Ywhab 14-3-3 protein beta/alpha in Cricetulus griseus

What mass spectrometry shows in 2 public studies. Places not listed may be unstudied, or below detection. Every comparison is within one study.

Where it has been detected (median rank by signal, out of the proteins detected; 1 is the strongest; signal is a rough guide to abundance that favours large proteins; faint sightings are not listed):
• CHO-K1 cells  #100 of 820 (2 studies, 91 to 110)

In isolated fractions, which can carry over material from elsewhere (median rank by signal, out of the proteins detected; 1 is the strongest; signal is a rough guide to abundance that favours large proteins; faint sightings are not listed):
• CHO-K1 cells, microvesicles  #74 of 300 (1 study)

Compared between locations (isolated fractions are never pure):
• small extracellular vesicles vs soluble host cell protein, late death phase [Cricetulus griseus CHO-K1 cells]: 4.6× lower (n=2)